**Gallus gallus small ribosomal subunit protein uS5 (NP_001264093.1)**

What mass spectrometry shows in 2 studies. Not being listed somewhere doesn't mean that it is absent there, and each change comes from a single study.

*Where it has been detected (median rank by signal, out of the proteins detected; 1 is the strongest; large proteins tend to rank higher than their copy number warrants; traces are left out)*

- DF-1 cells (Gallus gallus with Infectious bursal disease virus) | rank 75 of 2900 (1 study)
- DF-1 cells | rank 78 of 2800 (1 study)
- upper beak epithelium | rank 64 of 1500 (1 study)
- egg tooth | rank 64 of 1400 (1 study)